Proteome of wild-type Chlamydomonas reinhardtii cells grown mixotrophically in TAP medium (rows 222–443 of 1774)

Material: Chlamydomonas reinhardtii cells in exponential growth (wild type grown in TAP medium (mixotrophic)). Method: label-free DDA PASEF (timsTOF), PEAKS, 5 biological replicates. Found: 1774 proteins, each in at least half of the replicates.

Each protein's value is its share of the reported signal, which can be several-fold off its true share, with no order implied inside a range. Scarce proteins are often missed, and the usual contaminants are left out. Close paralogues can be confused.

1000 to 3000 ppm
CHLRE_02g091050v5 (Delta-aminolevulinic acid dehydratase); CHLRE_02g097400v5 (Eukaryotic translation initiation factor 5A); CHLRE_02g097900v5 (Aspartate aminotransferase); CHLRE_02g143200v5 (Alanine--tRNA ligase); CHLRE_08g360900v5 (Uncharacterized protein); CHLRE_08g362450v5 (Alpha-amylase); CHLRE_09g388200v5 (Uncharacterized protein); CHLRE_11g467723v5 (3-oxoacyl-[acyl-carrier-protein] synthase); CHLRE_11g476550v5 (Enoyl reductase (ER) domain-containing protein); CHLRE_12g490350v5 (4-hydroxy-3-methylbut-2-en-1-yl diphosphate synthase (ferredoxin), chloroplastic); CHLRE_12g495850v5 (3-oxoacyl-[acyl-carrier-protein] reductase); CHLRE_12g499800v5 (Uncharacterized protein); CHLRE_12g509050v5 (PsbP C-terminal domain-containing protein); CHLRE_12g526800v5 (6-phosphogluconate dehydrogenase, decarboxylating); CHLRE_12g529400v5 (40S ribosomal protein S27); CHLRE_16g680000v5 (Uncharacterized protein); CHLRE_17g734500v5 (Uncharacterized protein); Cre01.g029300.t1.2; Cre10.g435800.t1.2.

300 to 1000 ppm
CAH1 (Carbonic anhydrase 1); ch3-II (Histone H3 type 2); CHLRE_01g004300v5 (Asparagine synthetase [glutamine-hydrolyzing]); CHLRE_01g004500v5 (Aconitase/3-isopropylmalate dehydratase large subunit alpha/beta/alpha domain-containing protein); CHLRE_01g005050v5 (Golgi apparatus protein 1); CHLRE_01g010400v5 (Uncharacterized protein); CHLRE_01g012150v5 (peptidylprolyl isomerase); CHLRE_01g015000v5 (acetylglutamate kinase); CHLRE_01g016514v5 (Dihydrolipoyl dehydrogenase); CHLRE_01g019250v5 (NAD-dependent epimerase/dehydratase domain-containing protein); CHLRE_01g027800v5 (V-type proton ATPase subunit H); CHLRE_01g033550v5 (protein disulfide-isomerase); CHLRE_01g042800v5 (Divinyl chlorophyllide a 8-vinyl-reductase, chloroplastic); CHLRE_01g044800v5 (formate C-acetyltransferase); CHLRE_01g048150v5 (TNase-like domain-containing protein).
CHLRE_01g054500v5 (NAD(P) transhydrogenase, mitochondrial); CHLRE_01g061077v5 (Uncharacterized protein); CHLRE_02g083800v5 (NAD(P)-binding domain-containing protein); CHLRE_02g083950v5 (30S ribosomal protein 3, chloroplastic); CHLRE_02g088850v5 (6,7-dimethyl-8-ribityllumazine synthase); CHLRE_02g090850v5 (Clp R domain-containing protein); CHLRE_02g091100v5 (Ribosomal protein L15); CHLRE_02g092900v5 (GMP synthase [glutamine-hydrolyzing]); CHLRE_02g101350v5 (Ribosomal protein); CHLRE_02g101400v5 (Clathrin heavy chain); CHLRE_02g104900v5 (Obg-like ATPase 1); CHLRE_02g115200v5 (Large ribosomal subunit protein uL15/eL18 domain-containing protein); CHLRE_02g141400v5 (phosphoenolpyruvate carboxykinase (ATP)); CHLRE_02g142206v5 (Uncharacterized protein); CHLRE_02g142687v5 (ADP-ribosylation factor).
CHLRE_03g146187v5 (Probable N-acetyl-gamma-glutamyl-phosphate reductase, chloroplastic); CHLRE_03g146247v5 (NADH dehydrogenase [ubiquinone] iron-sulfur protein 4, mitochondrial); CHLRE_03g166050v5 (Uncharacterized protein); CHLRE_03g172000v5 (3-oxoacyl-[acyl-carrier-protein] reductase); CHLRE_03g182050v5 (Long-chain-fatty-acid--CoA ligase); CHLRE_03g182150v5 (TPM domain-containing protein); CHLRE_03g187450v5 (ribose-5-phosphate isomerase); CHLRE_03g189400v5 (serine--tRNA ligase); CHLRE_03g190100v5 (Eukaryotic translation initiation factor 3 subunit B); CHLRE_03g190500v5 (Glucosidase II subunit alpha); CHLRE_03g191050v5 (GTP-binding nuclear protein); CHLRE_03g193800v5 (asparagine--tRNA ligase); CHLRE_03g193850v5 (Succinate--CoA ligase [ADP-forming] subunit alpha, mitochondrial); CHLRE_03g194200v5 (pyruvate dehydrogenase (acetyl-transferring)); CHLRE_03g194350v5 (Proton pump-interactor 1).
CHLRE_03g194400v5 (Eukaryotic translation initiation factor 3 subunit I); CHLRE_03g197500v5 (EF-hand domain-containing protein); CHLRE_03g203850v5 (sulfate adenylyltransferase); CHLRE_03g204601v5 (Adenosine kinase); CHLRE_03g208050v5 (3-hydroxyacyl-[acyl-carrier-protein] dehydratase); CHLRE_04g211800v5 (Uncharacterized protein); CHLRE_04g214502v5 (UDP-glucose 4-epimerase); CHLRE_04g217921v5 (Coatomer subunit beta); CHLRE_04g222800v5 (LciD); CHLRE_04g223850v5 (RNA helicase); CHLRE_04g226850v5 (Uncharacterized protein); CHLRE_05g234637v5 (Uncharacterized protein); CHLRE_05g237450v5 (Sigma 54 modulation/S30EA ribosomal protein C-terminal domain-containing protein); CHLRE_05g245900v5 (Branched-chain-amino-acid aminotransferase); CHLRE_05g245950v5 (Dynamin-related GTPase).
CHLRE_06g256250v5 (Maintenance of Photosystem II under High light 2 C-terminal domain-containing protein); CHLRE_06g258700v5 (Uncharacterized protein); CHLRE_06g262700v5 (Cytochrome b-c1 complex subunit 7); CHLRE_06g278135v5 (Ribosomal protein L21); CHLRE_06g278255v5 (Uncharacterized protein); CHLRE_06g279400v5 (Carboxypeptidase); CHLRE_06g282500v5 (Large ribosomal subunit protein uL23c); CHLRE_06g288700v5 (D-lactate dehydrogenase (cytochrome)); CHLRE_06g290950v5 (Small ribosomal subunit protein uS7 domain-containing protein); CHLRE_06g293850v5 (Uncharacterized protein); CHLRE_06g295450v5 (Uncharacterized protein); CHLRE_06g304350v5 (Uncharacterized protein); CHLRE_06g306300v5 (Mg-protoporphyrin IX chelatase); CHLRE_06g308500v5 (Carbamoyl phosphate synthase arginine-specific small chain); CHLRE_06g310750v5 (Coatomer subunit gamma).
CHLRE_07g316000v5 (Uncharacterized protein); CHLRE_07g318750v5 (Phosphoribosylformylglycinamidine cyclo-ligase); CHLRE_07g325400v5 (3-isopropylmalate dehydrogenase); CHLRE_07g327400v5 (NADH:ubiquinone oxidoreductase 30kDa subunit domain-containing protein); CHLRE_07g331900v5 (Small ribosomal subunit protein uS15 N-terminal domain-containing protein); CHLRE_07g337650v5 (Pyruvate dehydrogenase E1 component subunit alpha); CHLRE_07g339150v5 (Uncharacterized protein); CHLRE_07g343700v5 (dihydrolipoyllysine-residue succinyltransferase); CHLRE_07g344550v5 (Phosphoglycerate dehydrogenase); CHLRE_07g349200v5 (Uncharacterized protein); CHLRE_07g355600v5 (Thioredoxin reductase); CHLRE_08g358562v5 (20 kDa chaperonin, chloroplastic); CHLRE_08g361850v5 (Uncharacterized protein); CHLRE_08g372950v5 (4-hydroxy-3-methylbut-2-enyl diphosphate reductase); CHLRE_08g382500v5 (40S ribosomal protein S25).
CHLRE_09g386400v5 (E1 ubiquitin-activating enzyme); CHLRE_09g390763v5 (Uncharacterized protein); CHLRE_09g392867v5 (Uncharacterized protein); CHLRE_09g404000v5 (Thylakoid lumenal 17.4 kDa protein, chloroplastic); CHLRE_09g411900v5 (Serine hydroxymethyltransferase); CHLRE_09g415950v5 (Large ribosomal subunit protein uL6 alpha-beta domain-containing protein); CHLRE_09g416750v5 (CCT-beta); CHLRE_09g417150v5 (Catalase); CHLRE_09g417200v5 (Uncharacterized protein); CHLRE_10g420700v5 (Uncharacterized protein); CHLRE_10g423500v5 (heme oxygenase (biliverdin-producing)); CHLRE_10g427700v5 (RNA helicase); CHLRE_10g430501v5 (PB1 domain-containing protein); CHLRE_10g433600v5 (methylenetetrahydrofolate reductase (NADH)); CHLRE_10g434450v5 (Putative NADH:ubiquinone oxidoreductase 39 kDa subunit).
CHLRE_10g436550v5 (Uncharacterized protein); CHLRE_10g440050v5 (NAD-dependent epimerase/dehydratase domain-containing protein); CHLRE_10g443250v5 (T-complex protein 1 subunit gamma); CHLRE_10g444700v5 (1,4-alpha-glucan branching enzyme); CHLRE_10g456050v5 (NAD(P)H dehydrogenase (quinone)); CHLRE_11g467707v5 (ATP synthase F1 complex delta/epsilon subunit N-terminal domain-containing protein); CHLRE_11g477300v5 (Phosphatase PP2A regulatory subunit A/Splicing factor 3B subunit 1-like HEAT repeat domain-containing protein); CHLRE_11g477850v5 (Uncharacterized protein); CHLRE_11g477950v5 (ADP-ribosylglycohydrolase); CHLRE_11g481126v5 (Oxidoreductase FAD/NAD(P)-binding domain-containing protein); CHLRE_12g484050v5 (60S ribosomal protein L36); CHLRE_12g485150v5 (Glyceraldehyde-3-phosphate dehydrogenase); CHLRE_12g486300v5 (Photosystem I reaction center subunit XI, chloroplastic); CHLRE_12g492600v5 (FAS1 domain-containing protein); CHLRE_12g494450v5 (30S ribosomal protein S16, chloroplastic).
CHLRE_12g494750v5 (Uncharacterized protein); CHLRE_12g494850v5 (adenylate kinase); CHLRE_12g495951v5 (Peptidyl-prolyl cis-trans isomerase); CHLRE_12g498900v5 (40S ribosomal protein S7); CHLRE_12g500150v5 (Aldehyde dehydrogenase domain-containing protein); CHLRE_12g500500v5 (Methyltransferase); CHLRE_12g504200v5 (Uncharacterized protein); CHLRE_12g505850v5 (20 kDa chaperonin, chloroplastic); CHLRE_12g508000v5 (Protein TIC 40, chloroplastic); CHLRE_12g508750v5 (Chlorophyll a-b binding protein, chloroplastic); CHLRE_12g511900v5 (Ribulose-phosphate 3-epimerase); CHLRE_12g512000v5 (Golgi apparatus protein 1); CHLRE_12g512600v5 (Large ribosomal subunit protein uL15/eL18 domain-containing protein); CHLRE_12g514500v5 (Small ribosomal subunit protein uS17 N-terminal domain-containing protein); CHLRE_12g519350v5 (Prohibitin).
CHLRE_12g529651v5 (60S ribosomal protein L7a); CHLRE_12g530300v5 (peptidylprolyl isomerase); CHLRE_12g532550v5 (60S ribosomal protein L13a); CHLRE_12g533550v5 (Pyruvate kinase); CHLRE_12g535851v5 (Uncharacterized protein); CHLRE_12g535950v5 (Uncharacterized protein); CHLRE_12g551800v5 (Nudix hydrolase domain-containing protein); CHLRE_12g556050v5 (Large ribosomal subunit protein bL9c); CHLRE_13g562850v5 (Uncharacterized protein); CHLRE_13g566650v5 (Long-chain-fatty-acid--CoA ligase); CHLRE_13g568900v5 (Uncharacterized protein); CHLRE_13g572900v5 (oligopeptidase A); CHLRE_13g588100v5 (Peptidyl-prolyl cis-trans isomerase); CHLRE_14g614300v5 (Inosine-5'-monophosphate dehydrogenase); CHLRE_14g617900v5 (Uncharacterized protein).
CHLRE_14g631900v5 (EndoU domain-containing protein); CHLRE_15g636800v5 (Glutathione S-transferase); CHLRE_15g639150v5 (Mitochondrial proton/calcium exchanger protein); CHLRE_16g650550v5 (Nucleoside diphosphate kinase); CHLRE_16g660150v5 (Small ribosomal subunit protein uS10 domain-containing protein); CHLRE_16g663900v5 (Porphobilinogen deaminase, chloroplastic); CHLRE_16g665250v5 (Thylakoid membrane protein); CHLRE_16g669650v5 (Uncharacterized protein); CHLRE_16g675550v5 (peptidylprolyl isomerase); CHLRE_16g675650v5 (methylmalonate-semialdehyde dehydrogenase (CoA acylating)); CHLRE_16g679550v5 (Serpin domain-containing protein); CHLRE_16g685550v5 (Cysteine synthase); CHLRE_16g690431v5 (FAD-binding domain-containing protein); CHLRE_17g701200v5 (Large ribosomal subunit protein eL14 domain-containing protein); CHLRE_17g701650v5 (60S ribosomal protein L27).
CHLRE_17g705000v5 (Uncharacterized protein); CHLRE_17g715500v5 (Thioredoxin domain-containing protein); CHLRE_17g719000v5 (RNA helicase); CHLRE_17g721500v5 (Starch synthase, chloroplastic/amyloplastic); CHLRE_17g722750v5 (Uncharacterized protein); CHLRE_17g734548v5 (pyruvate, phosphate dikinase); CHLRE_17g741850v5 (RRM domain-containing protein); CHLRE_17g743897v5 (thioredoxin-dependent peroxiredoxin); CHLRE_18g749447v5 (ACT domain-containing protein); CHLRE_19g750547v5 (NADH:ubiquinone reductase (non-electrogenic)); CHLRE_21g752647v5 (Uncharacterized protein); Cre01.g049500.t1.2; Cre01.g051900.t1.2; Cre02.g087700.t1.2; Cre05.g247600.t1.2.
Cre06.g253350.t1.2; Cre06.g272900.t1.2; Cre06.g304500.t1.2; Cre07.g341600.t2.1; Cre09.g387800.t1.2; Cre09.g393150.t1.2; Cre09.g396300.t1.2; Cre09.g415700.t1.2; Cre10.g459200.t1.2; Cre12.g509650.t1.2; Cre12.g514850.t1.2; Cre13.g605150.t1.2; Cre15.g638500.t1.2; GPX5 (Glutathione peroxidase-like peroxiredoxin GPX5); GSA (Glutamate-1-semialdehyde 2,1-aminomutase, chloroplastic).
P05434 (Caltractin); PETF (Ferredoxin, chloroplastic); PETO (Cytochrome b6-f complex subunit petO, chloroplastic); PETs (Polyprotein of EF-Ts, chloroplastic); PHOT (Phototropin); ppa2 (Soluble inorganic pyrophosphatase 2); SODA (Superoxide dismutase [Mn], mitochondrial); THI1 (Thiamine thiazole synthase, chloroplastic).